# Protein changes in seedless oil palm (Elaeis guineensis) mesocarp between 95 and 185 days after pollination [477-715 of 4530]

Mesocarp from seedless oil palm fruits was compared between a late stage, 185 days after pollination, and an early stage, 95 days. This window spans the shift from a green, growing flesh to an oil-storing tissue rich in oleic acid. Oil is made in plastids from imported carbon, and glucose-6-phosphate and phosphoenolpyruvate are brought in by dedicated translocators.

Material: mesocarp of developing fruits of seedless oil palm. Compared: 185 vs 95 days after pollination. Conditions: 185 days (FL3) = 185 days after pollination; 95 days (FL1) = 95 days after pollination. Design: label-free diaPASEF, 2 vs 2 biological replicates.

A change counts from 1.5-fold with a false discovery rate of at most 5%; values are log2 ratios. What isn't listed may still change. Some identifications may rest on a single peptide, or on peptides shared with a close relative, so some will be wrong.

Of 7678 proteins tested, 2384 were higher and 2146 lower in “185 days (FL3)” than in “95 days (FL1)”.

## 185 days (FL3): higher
• ncbi_105044072 – XP_010920170.1 trans-resveratrol di-O-methyltransferase; +2.8
• ncbi_105047086 – XP_010924183.1 LOW QUALITY PROTEIN: uncharacterized protein LOC105047086; +2.8
• ncbi_105057436 – XP_010938343.1 pathogenesis-related protein 1; +2.8
• ncbi_105054837 – XP_029123361.1 oxalate--CoA ligase isoform X1; +2.7
• ncbi_105042655 – XP_010918244.1 catalase isozyme 1; +2.7
• ncbi_105032900 – XP_029116992.1 cinnamoyl-CoA reductase 2; +2.7
• ncbi_105033507 – XP_019702229.1 pentatricopeptide repeat-containing protein ELI1, chloroplastic isoform X1; +2.7
• ncbi_105033410 – XP_010906493.1 4-hydroxy-3-methylbut-2-en-1-yl diphosphate synthase (ferredoxin), chloroplastic; +2.7
• ncbi_105042275 – XP_010917713.1 uncharacterized protein LOC105042275; +2.7
• ncbi_105035684 – XP_010909633.1 uncharacterized protein LOC105035684; +2.7
• ncbi_105040399 – XP_010915206.1 (S)-coclaurine N-methyltransferase; +2.7
• ncbi_105038991 – XP_010913244.1 COP9 signalosome complex subunit 6a; +2.7
• ncbi_105036494 – XP_010910559.1 long chain acyl-CoA synthetase 4; +2.7
• ncbi_105058225 – XP_010939394.1 uncharacterized protein LOC105058225; +2.7
• ncbi_105059882 – XP_010941678.1 glyceraldehyde-3-phosphate dehydrogenase GAPCP1, chloroplastic; +2.7
• ncbi_105041702 – XP_010916998.1 aldose 1-epimerase; +2.7
• ncbi_105048283 – XP_010925848.1 rhomboid-like protein 11, chloroplastic isoform X1; +2.6
• ncbi_105045240 – XP_019706389.1 DNA polymerase zeta catalytic subunit isoform X1; +2.6
• ncbi_105052726 – XP_029122677.1 stem-specific protein TSJT1 isoform X1; +2.6
• ncbi_105045330 – XP_010921872.1 eukaryotic peptide chain release factor subunit 1-3; +2.6
• ncbi_105042510 – XP_010918065.1 3-isopropylmalate dehydratase large subunit, chloroplastic; +2.6
• ncbi_105051517 – XP_010930304.1 outer envelope pore protein 37, chloroplastic isoform X1; +2.6
• ncbi_105042323 – XP_010917789.1 homocysteine S-methyltransferase 2; +2.6
• ncbi_105053059 – XP_010932377.1 3-oxoacyl-[acyl-carrier-protein] synthase I, chloroplastic; +2.6
• ncbi_109505671 – XP_019704876.1 uncharacterized protein LOC109505671 isoform X1; +2.6
• ncbi_105040967 – XP_010916035.1 trans-resveratrol di-O-methyltransferase; +2.6
• ncbi_105056640 – XP_010937206.1 cystathionine gamma-synthase 1, chloroplastic isoform X1; +2.6
• ncbi_105050999 – XP_010929546.1 acetyl-coenzyme A synthetase, chloroplastic/glyoxysomal isoform X1; +2.6
• ncbi_105040773 – XP_010915763.1 ultraviolet-B receptor UVR8 isoform X1; +2.6
• ncbi_105057201 – XP_010938009.1 expansin-A2; +2.6
• ncbi_105051662 – XP_029122860.1 succinate dehydrogenase subunit 3-2, mitochondrial; +2.6
• ncbi_105044427 – XP_019706271.1 probable mediator of RNA polymerase II transcription subunit 37c; +2.6
• ncbi_105036983 – XP_010910997.1 LOW QUALITY PROTEIN: threonine synthase, chloroplastic-like; +2.6
• ncbi_105034251 – XP_010907624.1 coronatine-insensitive protein homolog 1b; +2.6
• ncbi_105044960 – XP_010921382.1 ubiquitin-conjugating enzyme E2 2; +2.6
• ncbi_105059550 – XP_010941183.1 pyruvate dehydrogenase E1 component subunit beta; +2.6
• ncbi_105031982 – XP_010904595.1 eukaryotic peptide chain release factor subunit 1-3; +2.6
• ncbi_105032237 – XP_010904920.1 probable mitochondrial saccharopine dehydrogenase-like oxidoreductase At5g39410; +2.6
• ncbi_105057251 – XP_029124006.1 vacuolar protein-sorting-associated protein 37 homolog 2 isoform X1; +2.6
• ncbi_105038944 – XP_010913179.1 uncharacterized protein LOC105038944; +2.5
• ncbi_105034915 – XP_019702693.1 uncharacterized protein LOC105034915; +2.5
• ncbi_105038079 – XP_010912100.1 uncharacterized protein LOC105038079; +2.5
• ncbi_105044813 – XP_010921134.1 expansin-A2; +2.5
• ncbi_105045855 – XP_010922580.1 pyruvate decarboxylase 2; +2.5
• ncbi_105057792 – XP_010938792.1 elongation factor Tu, mitochondrial; +2.5
• ncbi_105038468 – XP_010912576.1 dihydrolipoyllysine-residue acetyltransferase component 5 of pyruvate dehydrogenase complex, chloroplastic; +2.5
• ncbi_105058322 – XP_010939502.1 ATP-dependent 6-phosphofructokinase 5, chloroplastic; +2.5
• ncbi_105041666 – XP_010916984.1 pentatricopeptide repeat-containing protein At1g15510, chloroplastic isoform X1; +2.5
• ncbi_105032748 – XP_010905592.1 receptor-like protein kinase THESEUS 1; +2.5
• ncbi_105056486 – XP_010937006.1 peroxidase 15; +2.5
• ncbi_105038936 – XP_029118537.1 ADP,ATP carrier protein 1, mitochondrial isoform X1; +2.5
• ncbi_105038510 – XP_010912636.1 uncharacterized protein At4g06598; +2.5
• ncbi_105059267 – XP_010940804.1 60S ribosomal protein L13-1; +2.5
• ncbi_105054827 – XP_029123355.1 acetyl-coenzyme A carboxylase carboxyl transferase subunit alpha, chloroplastic; +2.5
• ncbi_105035708 – XP_010909673.1 E3 ubiquitin-protein ligase ORTHRUS 2; +2.5
• ncbi_105049998 – XP_010928138.1 fasciclin-like arabinogalactan protein 1; +2.5
• ncbi_105054970 – XP_010934940.1 putative septum site-determining protein minD homolog, chloroplastic; +2.5
• ncbi_105058326 – XP_010939510.1 3-oxoacyl-[acyl-carrier-protein] synthase III, chloroplastic; +2.5
• ncbi_105034423 – XP_010907880.1 alternative NAD(P)H-ubiquinone oxidoreductase C1, chloroplastic/mitochondrial isoform X1; +2.5

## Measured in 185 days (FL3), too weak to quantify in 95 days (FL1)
• ncbi_105060334 – XP_010942299.1 chaperone protein ClpD2, chloroplastic; 2/2 replicates
• ncbi_105055924 – XP_010936257.1 nucleolar protein 6; 2/2 replicates
• ncbi_105056873 – XP_029123874.1 uncharacterized protein LOC105056873 isoform X1; 2/2 replicates
• ncbi_105060087 – XP_010941980.1 pyruvate kinase isozyme A, chloroplastic isoform X1; 2/2 replicates
• ncbi_105039984 – XP_010914644.1 beta-glucosidase-like SFR2, chloroplastic isoform X1; 2/2 replicates
• ncbi_105053029 – XP_010932330.1 pectinesterase; 2/2 replicates
• ncbi_105041944 – XP_010917320.2 protein NEN1; 2/2 replicates
• ncbi_105035851 – XP_010909861.1 uclacyanin-2; 2/2 replicates
• ncbi_105052637 – XP_010931815.1 glucose-6-phosphate/phosphate translocator 2, chloroplastic; 2/2 replicates
• ncbi_105033416 – XP_010906511.1 uncharacterized protein LOC105033416; 2/2 replicates
• ncbi_105038882 – XP_010913104.1 ferrochelatase-1, chloroplastic; 2/2 replicates
• ncbi_105042294 – XP_010917736.1 late embryogenesis abundant protein D-34; 2/2 replicates
• ncbi_105040113 – XP_010914798.1 deSI-like protein At4g17486; 2/2 replicates
• ncbi_105034176 – XP_019702460.1 phosphoglucan, water dikinase, chloroplastic isoform X1; 2/2 replicates
• ncbi_105056360 – XP_029123757.1 homeobox-leucine zipper protein HOX3-like; 2/2 replicates
• ncbi_105034366 – XP_010907802.1 uricase; 2/2 replicates
• ncbi_105055673 – XP_010935894.2 phenylalanine ammonia-lyase; 2/2 replicates
• ncbi_105054530 – XP_010934368.1 phosphoenolpyruvate carboxykinase (ATP); 2/2 replicates
• ncbi_105034971 – XP_010908641.1 crocetin glucosyltransferase 2; 2/2 replicates
• ncbi_105050135 – XP_010928334.1 E3 ubiquitin-protein ligase KEG; 2/2 replicates
• ncbi_105043640 – XP_010919567.1 protein TRIGALACTOSYLDIACYLGLYCEROL 1, chloroplastic; 2/2 replicates
• ncbi_105049551 – XP_010927530.1 uncharacterized protein LOC105049551; 2/2 replicates
• ncbi_105043432 – XP_019705692.1 probable trehalase; 2/2 replicates
• ncbi_105056158 – XP_010936565.1 metal transporter Nramp2; 2/2 replicates
• ncbi_105056882 – XP_019706780.1 polygalacturonase-like; 2/2 replicates
• ncbi_105049914 – XP_019707853.1 proteasome activator subunit 4 isoform X1; 2/2 replicates
• ncbi_105044935 – XP_010921340.1 S-adenosylmethionine synthase; 2/2 replicates
• ncbi_105036555 – XP_010910613.2 beta-galactosidase; 2/2 replicates
• ncbi_105052532 – XP_010931672.1 glycine-rich cell wall structural protein 1-like; 2/2 replicates
• ncbi_105042198 – XP_010917619.1 perakine reductase; 2/2 replicates
• ncbi_105052944 – XP_010932231.1 homogentisate geranylgeranyltransferase, chloroplastic; 2/2 replicates
• ncbi_105049266 – XP_019707279.2 cycloartenol Synthase-like; 2/2 replicates
• ncbi_105046270 – XP_029120729.1 phosphomethylpyrimidine synthase, chloroplastic isoform X3; 2/2 replicates
• ncbi_105053406 – XP_010932834.1 ATP sulfurylase 1, chloroplastic; 2/2 replicates
• ncbi_105050629 – XP_010929025.1 probable sodium/metabolite cotransporter BASS1, chloroplastic; 2/2 replicates
• ncbi_105055741 – XP_010936005.1 chitinase 2-like; 2/2 replicates
• ncbi_105035694 – XP_010909645.1 sulfoquinovosyl transferase SQD2 isoform X1; 2/2 replicates
• ncbi_105040171 – XP_010914879.1 adenine nucleotide transporter BT1, chloroplastic/mitochondrial; 2/2 replicates
• ncbi_105056801 – XP_010937416.1 7-deoxyloganetin glucosyltransferase; 2/2 replicates
• ncbi_105051627 – XP_019708357.2 two-component response regulator ORR41-like; 2/2 replicates
• ncbi_105037975 – XP_010911920.2 LOW QUALITY PROTEIN: WD repeat-containing protein 36; 2/2 replicates
• ncbi_105044837 – XP_029120344.1 uncharacterized protein LOC105044837; 2/2 replicates
• ncbi_105039511 – XP_010913987.1 hydroquinone glucosyltransferase; 2/2 replicates
• ncbi_105054706 – XP_010934578.1 uncharacterized protein LOC105054706; 2/2 replicates
• ncbi_105056269 – XP_010936708.1 pantothenate kinase 2; 2/2 replicates
• ncbi_105053205 – XP_010932591.1 uncharacterized protein LOC105053205 isoform X1; 2/2 replicates
• ncbi_105060289 – XP_010942239.1 WD repeat and HMG-box DNA-binding protein 1; 2/2 replicates
• ncbi_105039859 – XP_010914473.1 exocyst complex component SEC15B-like; 2/2 replicates
• ncbi_105035081 – XP_010909149.1 butyrate--CoA ligase AAE11, peroxisomal; 2/2 replicates
• ncbi_105051131 – XP_019708359.1 zinc finger protein CONSTANS-LIKE 14; 2/2 replicates
• ncbi_105055606 – XP_010935784.1 ubiquitin-conjugating enzyme E2 5 isoform X1; 2/2 replicates
• ncbi_105043434 – XP_010919278.1 LOW QUALITY PROTEIN: methyltransferase-like protein 17, mitochondrial; 2/2 replicates
• ncbi_105056618 – XP_010937178.1 O-fucosyltransferase 31; 2/2 replicates
• ncbi_105055021 – XP_019709454.1 mitochondrial carnitine/acylcarnitine carrier-like protein isoform X1; 2/2 replicates
• ncbi_105060154 – XP_010942061.1 hydroxycinnamoyltransferase 1; 2/2 replicates
• ncbi_105042411 – XP_010917906.1 prolycopene isomerase 1, chloroplastic isoform X1; 2/2 replicates
• ncbi_105057584 – XP_010938535.1 phospholipase A1-Igamma1, chloroplastic; 2/2 replicates
• ncbi_105055019 – XP_010935010.1 uncharacterized protein LOC105055019; 2/2 replicates
• ncbi_105042554 – XP_010918125.1 uncharacterized protein LOC105042554 isoform X1; 2/2 replicates
• ncbi_105033453 – XP_010906579.1 LOW QUALITY PROTEIN: pre-mRNA-processing-splicing factor 8A; 2/2 replicates

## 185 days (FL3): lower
• ncbi_105047976 – XP_010925445.1 eukaryotic initiation factor 4A-8; -2.8
• ncbi_105058573 – XP_010939838.1 uncharacterized protein At5g39570; -2.8
• ncbi_105035442 – XP_010909300.2 protein RALF-like 33; -2.8
• ncbi_105048272 – XP_010925838.1 BURP domain-containing protein 6; -2.8
• ncbi_105046768 – XP_019706731.1 uncharacterized protein LOC105046768 isoform X1; -2.8
• ncbi_105033338 – XP_010906401.1 psbP domain-containing protein 6, chloroplastic; -2.7
• ncbi_105052187 – XP_010931228.1 tropinone reductase homolog At5g06060; -2.7
• ncbi_105052200 – XP_010931237.1 tropinone reductase homolog At5g06060-like; -2.7
• ncbi_105047872 – XP_010925290.1 18.1 kDa class I heat shock protein; -2.7
• ncbi_105040594 – XP_010915489.1 peroxidase P7; -2.7
• ncbi_105038918 – XP_010913139.1 uncharacterized protein LOC105038918 isoform X1; -2.7
• ncbi_105048501 – XP_010926119.1 glucan endo-1,3-beta-glucosidase 3; -2.7
• ncbi_105042421 – XP_010917924.1 protein WVD2-like 4; -2.7
• ncbi_105034563 – XP_010908080.1 MADS-box transcription factor 21; -2.7
• ncbi_105039804 – XP_010914386.2 uncharacterized protein LOC105039804; -2.7
• ncbi_105057084 – XP_010937841.1 protein transport protein Sec61 subunit beta-like; -2.7
• ncbi_105058655 – XP_010939955.1 uncharacterized protein LOC105058655; -2.7
• ncbi_105046085 – XP_010922882.1 zeaxanthin epoxidase, chloroplastic; -2.7
• ncbi_105045502 – XP_010922102.1 SNF1-related protein kinase regulatory subunit beta-1 isoform X1; -2.7
• ncbi_105035990 – XP_010910018.1 uncharacterized protein LOC105035990; -2.7
• ncbi_105033566 – XP_010906727.1 14 kDa proline-rich protein DC2.15; -2.7
• ncbi_105052189 – XP_029122610.1 tropinone reductase homolog At5g06060 isoform X1; -2.7
• ncbi_105036044 – XP_010910081.1 defensin Ec-AMP-D2; -2.7
• ncbi_105056064 – XP_010936430.1 uncharacterized protein LOC105056064; -2.7
• ncbi_105036313 – XP_019703151.1 small EDRK-rich factor 2; -2.7
• ncbi_105047617 – XP_010924916.1 RNA polymerase II transcriptional coactivator KELP; -2.6
• ncbi_105042877 – XP_010918531.1 salutaridine reductase, partial; -2.6
• ncbi_105049338 – XP_010927262.1 7-deoxyloganetin glucosyltransferase; -2.6
• ncbi_105051655 – XP_010930476.1 uncharacterized protein LOC105051655; -2.6
• ncbi_105048820 – XP_010926579.1 29 kDa ribonucleoprotein A, chloroplastic; -2.6
• ncbi_105041427 – XP_010916702.1 uncharacterized protein LOC105041427; -2.6
• ncbi_105042436 – XP_010917954.1 methyl-CpG-binding domain-containing protein 11; -2.6
• ncbi_105041681 – XP_010916976.1 uncharacterized oxidoreductase At4g09670; -2.6
• ncbi_105056005 – XP_010936368.1 nodulin-related protein 1; -2.6
• ncbi_105061159 – XP_010943424.1 lysosomal Pro-X carboxypeptidase; -2.6
• ncbi_105045674 – XP_010922339.1 fasciclin-like arabinogalactan protein 4; -2.5
• ncbi_105054463 – XP_010934275.1 F-box protein At3g58530; -2.5
• ncbi_105037855 – XP_010911772.1 glutathione S-transferase U17; -2.5
• ncbi_105042906 – XP_010918574.1 uncharacterized protein LOC105042906; -2.5
• ncbi_105048609 – XP_010926263.1 probable protein phosphatase 2C BIPP2C1; -2.5
• ncbi_105044875 – XP_010921235.1 uncharacterized protein LOC105044875; -2.5
• ncbi_105049044 – XP_010926882.1 probable aspartyl protease At4g16563; -2.5
• ncbi_105056252 – XP_010936690.1 uncharacterized protein LOC105056252; -2.5
• ncbi_105060625 – XP_010942712.2 60 kDa jasmonate-induced protein; -2.5
• ncbi_105041023 – XP_029119188.1 cilia- and flagella-associated protein 251 isoform X2; -2.5
• ncbi_105054100 – XP_010933825.1 calcium-binding protein KIC; -2.5
• ncbi_105060182 – XP_010942093.1 chorismate mutase 2 isoform X1; -2.5
• ncbi_105038639 – XP_010912809.1 ribonuclease 1; -2.5
• ncbi_12079378 – YP_006073090.1 ATP synthase CF0 subunit I; -2.5
• ncbi_105032788 – XP_010905656.1 30S ribosomal protein S31, mitochondrial; -2.5
• ncbi_105050155 – XP_019708079.1 oryzain alpha chain isoform X1; -2.5
• ncbi_105040605 – XP_010915540.1 probable 2-oxoglutarate-dependent dioxygenase AOP1; -2.5
• ncbi_105039526 – XP_019703750.1 cinnamoyl-CoA reductase 1-like; -2.5
• ncbi_105040959 – XP_010916030.1 fasciclin-like arabinogalactan protein 12; -2.5
• ncbi_105046984 – XP_010924048.1 protein THYLAKOID FORMATION1, chloroplastic; -2.5
• ncbi_105034903 – XP_010908531.1 high mobility group B protein 1; -2.5
• ncbi_105043905 – XP_010919932.1 uncharacterized protein LOC105043905; -2.5
• ncbi_105043752 – XP_010919739.1 RGG repeats nuclear RNA binding protein A isoform X1; -2.5
• ncbi_105043347 – XP_010919160.1 histone H1; -2.5
• ncbi_105040106 – XP_029118850.1 probable polygalacturonase isoform X1; -2.5

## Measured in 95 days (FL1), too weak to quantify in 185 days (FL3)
• ncbi_105045776 – XP_010922477.2 BTB/POZ domain-containing protein At5g60050; 2/2 replicates
• ncbi_105050189 – XP_010928414.1 zinc finger CCCH domain-containing protein 3; 2/2 replicates
• ncbi_105042195 – XP_019705092.1 heat stress transcription factor A-2c; 2/2 replicates
• ncbi_105046280 – XP_010923134.1 sedoheptulose-1,7-bisphosphatase, chloroplastic isoform X1; 2/2 replicates
• ncbi_105044894 – XP_010921272.1 zinc finger CCCH domain-containing protein 53 isoform X1; 2/2 replicates
• ncbi_105056672 – XP_010937268.1 uncharacterized protein LOC105056672; 2/2 replicates
• ncbi_105059657 – XP_010941339.1 peroxidase 64; 2/2 replicates
• ncbi_105048499 – XP_010926117.1 21 kDa protein; 2/2 replicates
• ncbi_105047666 – XP_010925002.1 phospholipase A1-II 5; 2/2 replicates
• ncbi_105032278 – XP_010904984.1 probable protein phosphatase 2C 27 isoform X1; 2/2 replicates
• ncbi_105045774 – XP_010922471.1 phototropin-1A isoform X1; 2/2 replicates
• ncbi_105051112 – XP_010929713.1 uncharacterized protein At4g14100; 2/2 replicates
• ncbi_105044167 – XP_010920277.1 ammonium transporter 1 member 2; 2/2 replicates
• ncbi_105036836 – XP_010910869.1 carboxymethylenebutenolidase homolog; 2/2 replicates
• ncbi_105051294 – XP_010929952.1 vignain isoform X1; 2/2 replicates
• ncbi_105060016 – XP_010941870.1 CCG-binding protein 1; 2/2 replicates
• ncbi_105047540 – XP_010924798.1 cytochrome B5-like protein; 2/2 replicates
• ncbi_105038372 – XP_010912465.1 protein RALF-like 34; 2/2 replicates
• ncbi_105053920 – XP_010933561.1 light-harvesting complex-like protein 3 isotype 1, chloroplastic; 2/2 replicates
• ncbi_105060347 – XP_010942312.2 glyceraldehyde-3-phosphate dehydrogenase A, chloroplastic; 2/2 replicates
• ncbi_105035517 – XP_010909401.1 cycloartenol-C-24-methyltransferase; 2/2 replicates
• ncbi_105037419 – XP_010911388.2 receptor-like protein CLAVATA2, partial; 2/2 replicates
• ncbi_105059278 – XP_010940823.1 protein CDI; 2/2 replicates
• ncbi_105036497 – XP_010910563.1 alpha-humulene synthase isoform X1; 2/2 replicates
• ncbi_105049508 – XP_010927463.1 phototropin-2 isoform X1; 2/2 replicates
• ncbi_105050658 – XP_010929073.1 UDP-glycosyltransferase 71K1; 2/2 replicates
• ncbi_105055124 – XP_010935150.1 peroxidase 64; 2/2 replicates
• ncbi_105033071 – XP_029117044.1 protein IQ-DOMAIN 1 isoform X1; 2/2 replicates
• ncbi_105034317 – XP_010907723.1 GRF-interacting factor 1 isoform X1; 2/2 replicates
• ncbi_105060007 – XP_010941859.1 protein DMR6-LIKE OXYGENASE 2; 2/2 replicates
• ncbi_105050154 – XP_010928365.1 uncharacterized protein At4g06744; 2/2 replicates
• ncbi_105044292 – XP_010920417.1 double-stranded RNA-binding protein 6; 2/2 replicates
• ncbi_105055743 – XP_010936008.1 rho GDP-dissociation inhibitor 1; 2/2 replicates
• ncbi_105055582 – XP_029123547.1 serine/threonine-protein phosphatase PP1 isoform X1; 2/2 replicates
• ncbi_105039208 – XP_010913586.1 calcium sensing receptor, chloroplastic; 2/2 replicates
• ncbi_105042785 – XP_010918406.1 transcription factor TCP7; 2/2 replicates
• ncbi_105060629 – XP_010942717.1 late embryogenesis abundant protein At5g17165 isoform X1; 2/2 replicates
• ncbi_105036475 – XP_019703188.1 beta-glucosidase 13-like; 2/2 replicates
• ncbi_105051082 – XP_010929665.1 light-regulated protein, chloroplastic; 2/2 replicates
• ncbi_105039429 – XP_029118686.1 cinnamoyl-CoA reductase 1-like; 2/2 replicates
• ncbi_105033138 – XP_010906115.1 photosystem II 5 kDa protein, chloroplastic; 2/2 replicates
• ncbi_105041991 – XP_010917384.1 E3 ubiquitin-protein ligase AIP2; 2/2 replicates
• ncbi_105059791 – XP_019711187.1 zinc finger CCCH domain-containing protein 45 isoform X1; 2/2 replicates
• ncbi_105034003 – XP_029117303.1 ubiquitin receptor RAD23d isoform X1; 2/2 replicates
• ncbi_105034664 – XP_010908205.1 uncharacterized protein LOC105034664; 2/2 replicates
• ncbi_105034684 – XP_010908226.1 auxin response factor 12; 2/2 replicates
• ncbi_105045539 – XP_010922155.1 protein STRICTOSIDINE SYNTHASE-LIKE 10; 2/2 replicates
• ncbi_105046405 – XP_010923284.1 GATA transcription factor 18; 2/2 replicates
• ncbi_105034372 – XP_010907808.1 subtilisin inhibitor CLSI-I; 2/2 replicates
• ncbi_105048719 – XP_010926441.1 partner of Y14 and mago; 2/2 replicates
• ncbi_105053595 – XP_010933130.1 ATP-dependent helicase BRM isoform X1; 2/2 replicates
• ncbi_105049232 – XP_010927152.1 light-harvesting complex-like protein OHP2, chloroplastic; 2/2 replicates
• ncbi_105056011 – XP_010936373.1 uncharacterized protein LOC105056011 isoform X1; 2/2 replicates
• ncbi_105056890 – XP_010937552.1 wall-associated receptor kinase-like 20 isoform X1; 2/2 replicates
• ncbi_105034530 – XP_010908035.1 protein RALF-like 33; 2/2 replicates
• ncbi_105059903 – XP_010941709.1 uncharacterized protein LOC105059903; 2/2 replicates
• ncbi_105037142 – XP_010911141.1 abscisic acid receptor PYR1-like; 2/2 replicates
• ncbi_105049680 – XP_010927717.1 UPF0235 protein At5g63440 isoform X1; 2/2 replicates
• ncbi_105058418 – XP_010939647.1 cryptochrome-1; 2/2 replicates
• ncbi_105033972 – XP_010907281.1 uncharacterized protein LOC105033972; 2/2 replicates